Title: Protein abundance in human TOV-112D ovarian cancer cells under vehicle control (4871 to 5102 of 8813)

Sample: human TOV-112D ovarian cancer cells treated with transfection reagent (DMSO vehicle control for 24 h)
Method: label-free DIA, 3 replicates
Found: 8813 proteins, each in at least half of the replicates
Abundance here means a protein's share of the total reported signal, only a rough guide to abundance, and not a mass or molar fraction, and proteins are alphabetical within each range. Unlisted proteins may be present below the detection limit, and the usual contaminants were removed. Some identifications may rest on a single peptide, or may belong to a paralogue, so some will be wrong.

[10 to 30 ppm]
gene,accession,name
ABCD1,P33897,ATP-binding cassette sub-family D member 1
ABR,Q12979,Active breakpoint cluster region-related protein
ABRAXAS2,Q15018,BRISC complex subunit Abraxas 2
ACD,Q96AP0,Adrenocortical dysplasia protein homolog
ADCY3,O60266,Adenylate cyclase type 3
ADD2,P35612,Beta-adducin
AGA,P20933,N(4)-(beta-N-acetylglucosaminyl)-L-asparaginase
AGRN,O00468,Agrin
ALAS1,P13196,"5-aminolevulinate synthase, non-specific, mitochondrial"
ALDH6A1,Q02252,"Methylmalonate-semialdehyde/malonate-semialdehyde dehydrogenase [acylating], mitochondrial"
AMMECR1L,Q6DCA0,AMMECR1-like protein
ANKMY2,Q8IV38,Ankyrin repeat and MYND domain-containing protein 2
ANKRD40,Q6AI12,Ankyrin repeat domain-containing protein 40
ANTXR1,Q9H6X2,Anthrax toxin receptor 1
AP1S2,P56377,AP-1 complex subunit sigma-2
ARL14EP,Q8N8R7,ARL14 effector protein
ARL6,Q9H0F7,ADP-ribosylation factor-like protein 6
ATG2A,Q2TAZ0,Autophagy-related protein 2 homolog A
ATG9A,Q7Z3C6,Autophagy-related protein 9A
ATL1,Q8WXF7,Atlastin-1
ATRN,O75882,Attractin
AVEN,Q9NQS1,Cell death regulator Aven
B3GALT6,Q96L58,"Beta-1,3-galactosyltransferase 6"
BACE2,Q9Y5Z0,Beta-secretase 2
BCKDK,O14874,Branched-chain alpha-ketoacid dehydrogenase kinase
BCL2L2,Q92843,Bcl-2-like protein 2
BRD1,O95696,Bromodomain-containing protein 1
BTNL10P,A8MVZ5,Putative butyrophilin-like protein 10 pseudogene
CA2,P00918,Carbonic anhydrase 2
CA8,P35219,Carbonic anhydrase-related protein
CARNMT1,Q8N4J0,Carnosine N-methyltransferase
CBX2,Q14781,Chromobox protein homolog 2
CCDC97,Q96F63,Coiled-coil domain-containing protein 97
CCNYL1,Q8N7R7,Cyclin-Y-like protein 1
CDC6,Q99741,Cell division control protein 6 homolog
CDCA7L,Q96GN5,Cell division cycle-associated 7-like protein
CENPM,Q9NSP4,Centromere protein M
CEP120,Q8N960,Centrosomal protein of 120 kDa
CETN3,O15182,Centrin-3
CHKA,P35790,Choline kinase alpha
CMTM6,Q9NX76,CKLF-like MARVEL transmembrane domain-containing protein 6
CNNM4,Q6P4Q7,Metal transporter CNNM4
CNOT4,O95628,CCR4-NOT transcription complex subunit 4
CNOT8,Q9UFF9,CCR4-NOT transcription complex subunit 8
COQ7,Q99807,"NADPH-dependent 3-demethoxyubiquinone 3-hydroxylase, mitochondrial"
COX11,Q9Y6N1,"Cytochrome c oxidase assembly protein COX11, mitochondrial"
CPNE8,Q86YQ8,Copine-8
CROCC,Q5TZA2,Rootletin
CSNK1G3,Q9Y6M4,Casein kinase I isoform gamma-3
CUTC,Q9NTM9,Copper homeostasis protein cutC homolog
CXADR,P78310,Coxsackievirus and adenovirus receptor
DKK1,O94907,Dickkopf-related protein 1
DMAC2L,Q99766,"ATP synthase subunit s, mitochondrial"
DNAJB14,Q8TBM8,DnaJ homolog subfamily B member 14
DNAJC5,Q9H3Z4,DnaJ homolog subfamily C member 5
DOLPP1,Q86YN1,Dolichyldiphosphatase 1
DPCD,Q9BVM2,Protein DPCD
DUS1L,Q6P1R4,tRNA-dihydrouridine(16/17) synthase [NAD(P)(+)]-like
EHBP1L1,Q8N3D4,EH domain-binding protein 1-like protein 1
EIF1B,O60739,Eukaryotic translation initiation factor 1b
EP300,Q09472,Histone acetyltransferase p300
FAM20B,O75063,Glycosaminoglycan xylosylkinase
FAM89B,Q8N5H3,Leucine repeat adapter protein 25
FANCD2,Q9BXW9,Fanconi anemia group D2 protein
FERMT1,Q9BQL6,Fermitin family homolog 1
FKRP,Q9H9S5,Ribitol 5-phosphate transferase FKRP
FNBP1,Q96RU3,Formin-binding protein 1
FUT11,Q495W5,GDP-fucose protein O-fucosyltransferase 4
GEMIN8,Q9NWZ8,Gem-associated protein 8
GFER,P55789,FAD-linked sulfhydryl oxidase ALR
GINS3,Q9BRX5,DNA replication complex GINS protein PSF3
GIPC2,Q8TF65,PDZ domain-containing protein GIPC2
GMPR2,Q9P2T1,GMP reductase 2
GNPTG,Q9UJJ9,N-acetylglucosamine-1-phosphotransferase subunit gamma
GOLIM4,O00461,Golgi integral membrane protein 4
GOLPH3L,Q9H4A5,Golgi phosphoprotein 3-like
GPN3,Q9UHW5,GPN-loop GTPase 3
GTF2H5,Q6ZYL4,General transcription factor IIH subunit 5
GTF3C6,Q969F1,General transcription factor 3C polypeptide 6
GTPBP8,Q8N3Z3,GTP-binding protein 8
HACL1,Q9UJ83,2-hydroxyacyl-CoA lyase 1
HAUS2,Q9NVX0,HAUS augmin-like complex subunit 2
HMMR,O75330,Hyaluronan mediated motility receptor
HPS5,Q9UPZ3,BLOC-2 complex member HPS5
HYCC1,Q9BYI3,Hyccin
ICE1,Q9Y2F5,Little elongation complex subunit 1
ICMT,O60725,Protein-S-isoprenylcysteine O-methyltransferase
ID3,Q02535,DNA-binding protein inhibitor ID-3
IFI44,Q8TCB0,Interferon-induced protein 44
ING3,Q9NXR8,Inhibitor of growth protein 3
INTS8,Q75QN2,Integrator complex subunit 8
INTS9,Q9NV88,Integrator complex subunit 9
IQCB1,Q15051,IQ calmodulin-binding motif-containing protein 1
ITSN2,Q9NZM3,Intersectin-2
JUNB,P17275,Transcription factor JunB
KAT2A,Q92830,Histone acetyltransferase KAT2A
KCNJ2,P63252,Inward rectifier potassium channel 2
KCTD15,Q96SI1,BTB/POZ domain-containing protein KCTD15
KCTD18,Q6PI47,BTB/POZ domain-containing protein KCTD18
KDM5A,P29375,Lysine-specific demethylase 5A
KIAA1671,Q9BY89,Uncharacterized protein KIAA1671
KIF3B,O15066,Kinesin-like protein KIF3B
KIFAP3,Q92845,Kinesin-associated protein 3
KLHL42,Q9P2K6,Kelch-like protein 42
KNOP1,Q1ED39,Lysine-rich nucleolar protein 1
L3MBTL2,Q969R5,Lethal(3)malignant brain tumor-like protein 2
LATS1,O95835,Serine/threonine-protein kinase LATS1
LNPEP,Q9UIQ6,Leucyl-cystinyl aminopeptidase
LPCAT2,Q7L5N7,Lysophosphatidylcholine acyltransferase 2
LUZP1,Q86V48,Leucine zipper protein 1
LZTFL1,Q9NQ48,Leucine zipper transcription factor-like protein 1
MACO1,Q8N5G2,Macoilin
MALSU1,Q96EH3,Mitochondrial assembly of ribosomal large subunit protein 1
MAP1A,P78559,Microtubule-associated protein 1A
MDP1,Q86V88,Magnesium-dependent phosphatase 1
MED30,Q96HR3,Mediator of RNA polymerase II transcription subunit 30
MED4,Q9NPJ6,Mediator of RNA polymerase II transcription subunit 4
MGA,Q8IWI9,MAX gene-associated protein
MIB1,Q86YT6,E3 ubiquitin-protein ligase MIB1
MPV17L2,Q567V2,Mpv17-like protein 2
MRPS18C,Q9Y3D5,Small ribosomal subunit protein bS18m
MRPS24,Q96EL2,Small ribosomal subunit protein uS3m
MTFR1,Q15390,Mitochondrial fission regulator 1
MYH14,Q7Z406,Myosin-14
MYO3B,Q8WXR4,Myosin-IIIb
NARF,Q9UHQ1,Nuclear prelamin A recognition factor
NCK2,O43639,Cytoplasmic protein NCK2
NCOR1,O75376,Nuclear receptor corepressor 1
NCR3LG1,Q68D85,Natural cytotoxicity triggering receptor 3 ligand 1
NDUFAF1,Q9Y375,"Complex I intermediate-associated protein 30, mitochondrial"
NECTIN1,Q15223,Nectin-1
NEK3,P51956,Serine/threonine-protein kinase Nek3
NEPRO,Q6NW34,Nucleolus and neural progenitor protein
NFKB2,Q00653,Nuclear factor NF-kappa-B p100 subunit
NIT1,Q86X76,Deaminated glutathione amidase
NKIRAS2,Q9NYR9,NF-kappa-B inhibitor-interacting Ras-like protein 2
NOTCH2,Q04721,Neurogenic locus notch homolog protein 2
NPHP4,O75161,Nephrocystin-4
NR2C1,P13056,Nuclear receptor subfamily 2 group C member 1
NT5DC3,Q86UY8,5'-nucleotidase domain-containing protein 3
NUDT2,P50583,Bis(5'-nucleosyl)-tetraphosphatase [asymmetrical]
ODR4,Q5SWX8,Protein odr-4 homolog
ORAI1,Q96D31,Calcium release-activated calcium channel protein 1
P2RX4,Q99571,P2X purinoceptor 4
PANK3,Q9H999,Pantothenate kinase 3
PAXIP1,Q6ZW49,PAX-interacting protein 1
PBRM1,Q86U86,Protein polybromo-1
PCCA,P05165,"Propionyl-CoA carboxylase alpha chain, mitochondrial"
PDXP,Q96GD0,Chronophin
PGGT1B,P53609,Geranylgeranyl transferase type-1 subunit beta
PHRF1,Q9P1Y6,PHD and RING finger domain-containing protein 1
PIGW,Q7Z7B1,Glucosaminyl-phosphatidylinositol-acyltransferase PIGW
PIN4,Q9Y237,Peptidyl-prolyl cis-trans isomerase NIMA-interacting 4
PITPNC1,Q9UKF7,Cytoplasmic phosphatidylinositol transfer protein 1
PLA2G15,Q8NCC3,Lysosomal phospholipase A and acyltransferase
POLG,P54098,DNA polymerase subunit gamma-1
POLR2K,P53803,"DNA-directed RNA polymerases I, II, and III subunit RPABC4"
POLR3B,Q9NW08,DNA-directed RNA polymerase III subunit RPC2
PON2,Q15165,Serum paraoxonase/arylesterase 2
PPCDC,Q96CD2,Phosphopantothenoylcysteine decarboxylase
PPIC,P45877,Peptidyl-prolyl cis-trans isomerase C
PRKAB2,O43741,5'-AMP-activated protein kinase subunit beta-2
PTPN12,Q05209,Tyrosine-protein phosphatase non-receptor type 12
RAB17,Q9H0T7,Ras-related protein Rab-17
RAB39B,Q96DA2,Ras-related protein Rab-39B
RALB,P11234,Ras-related protein Ral-B
RANBP10,Q6VN20,Ran-binding protein 10
RASA1,P20936,Ras GTPase-activating protein 1
RASAL2,Q9UJF2,Ras GTPase-activating protein nGAP
RBFA,Q8N0V3,"Putative ribosome-binding factor A, mitochondrial"
RDH14,Q9HBH5,Retinol dehydrogenase 14
RMDN2,Q96LZ7,Regulator of microtubule dynamics protein 2
SALL2,Q9Y467,Sal-like protein 2
SBF1,O95248,Myotubularin-related protein 5
SCD5,Q86SK9,Stearoyl-CoA desaturase 5
SCML2,Q9UQR0,Sex comb on midleg-like protein 2
SCRN3,Q0VDG4,Secernin-3
SDC4,P31431,Syndecan-4
SEPTIN8,Q92599,Septin-8
SHOC2,Q9UQ13,Leucine-rich repeat protein SHOC-2
SKA2,Q8WVK7,Spindle and kinetochore-associated protein 2
SLC16A2,P36021,Monocarboxylate transporter 8
SLC25A36,Q96CQ1,Solute carrier family 25 member 36
SLC67A1,Q96BI1,Solute carrier family 67 member A1
SMAP2,Q8WU79,Stromal membrane-associated protein 2
SMIM26,A0A096LP01,Small integral membrane protein 26
STK32C,Q86UX6,Serine/threonine-protein kinase 32C
STXBP4,Q6ZWJ1,Syntaxin-binding protein 4
SURF2,Q15527,Surfeit locus protein 2
SUV39H1,O43463,Histone-lysine N-methyltransferase SUV39H1
TARBP2,Q15633,RISC-loading complex subunit TARBP2
TATDN3,Q17R31,Deoxyribonuclease TATDN3
TBC1D10B,Q4KMP7,TBC1 domain family member 10B
TBC1D13,Q9NVG8,TBC1 domain family member 13
TBC1D32,Q96NH3,Protein broad-minded
TCF20,Q9UGU0,Transcription factor 20
TCF3,P15923,Transcription factor E2-alpha
TEDC1,Q86SX3,Tubulin epsilon and delta complex protein 1
TFPI,P10646,Tissue factor pathway inhibitor
TGS1,Q96RS0,Trimethylguanosine synthase
TIMM10B,Q9Y5J6,Mitochondrial import inner membrane translocase subunit Tim10 B
TIMP1,P01033,Metalloproteinase inhibitor 1
TM2D3,Q9BRN9,TM2 domain-containing protein 3
TMED8,Q6PL24,Protein TMED8
TMEM131,Q92545,Transmembrane protein 131
TMEM185B,Q9H7F4,Transmembrane protein 185B
TMEM30A,Q9NV96,Cell cycle control protein 50A
TMF1,P82094,TATA element modulatory factor
TMUB2,Q71RG4,Transmembrane and ubiquitin-like domain-containing protein 2
TNFRSF10B,O14763,Tumor necrosis factor receptor superfamily member 10B
TNIP1,Q15025,TNFAIP3-interacting protein 1
TONSL,Q96HA7,Tonsoku-like protein
TOP3B,O95985,DNA topoisomerase 3-beta-1
TRIM32,Q13049,E3 ubiquitin-protein ligase TRIM32
TRIP6,Q15654,Thyroid receptor-interacting protein 6
TUBGCP4,Q9UGJ1,Gamma-tubulin complex component 4
TULP3,O75386,Tubby-related protein 3
TXNL4B,Q9NX01,Thioredoxin-like protein 4B
UEVLD,Q8IX04,Ubiquitin-conjugating enzyme E2 variant 3
UGGT2,Q9NYU1,UDP-glucose:glycoprotein glucosyltransferase 2
URI1,O94763,Unconventional prefoldin RPB5 interactor 1
USE1,Q9NZ43,Vesicle transport protein USE1
UXS1,Q8NBZ7,UDP-glucuronic acid decarboxylase 1
VAMP2,P63027,Vesicle-associated membrane protein 2
VPS37C,A5D8V6,Vacuolar protein sorting-associated protein 37C
VPS8,Q8N3P4,Vacuolar protein sorting-associated protein 8 homolog
WDR81,Q562E7,WD repeat-containing protein 81
XRCC4,Q13426,DNA repair protein XRCC4
YIF1B,Q5BJH7,Protein YIF1B
ZFYVE26,Q68DK2,Zinc finger FYVE domain-containing protein 26
ZMYND11,Q15326,Zinc finger MYND domain-containing protein 11
ZNF608,Q9ULD9,Zinc finger protein 608